# Isoleucyl-tRNA synthetase, mitochondrial (I79_000083) in Cricetulus griseus

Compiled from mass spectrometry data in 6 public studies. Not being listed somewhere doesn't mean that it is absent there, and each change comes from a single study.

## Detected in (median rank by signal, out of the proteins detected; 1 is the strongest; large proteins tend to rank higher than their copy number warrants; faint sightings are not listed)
• CHO-K1GS cells	#270 of 4700 (1 study)
• CHO-K1 cells	#330 of 4400 (3 studies, 200 to 1400)
• CHO cells	#520 of 1100 (1 study)
• V79 cells	#1000 of 2200 (1 study)

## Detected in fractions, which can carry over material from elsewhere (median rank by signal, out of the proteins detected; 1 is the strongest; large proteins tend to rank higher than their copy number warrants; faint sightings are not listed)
• CHO cells, subcellular fractions pooled	#660 of 4600 (1 study)

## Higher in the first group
• CHO DP-12 cells in fed-batch suspension culture, day 6 | concentrated feed (hyperosmolality) vs control medium addition, day 6 | 1.7x (n=4)
• CHO DP-12 cells in fed-batch suspension culture, day 8 | concentrated feed (hyperosmolality) vs control medium addition, day 8 | 1.7x (n=4)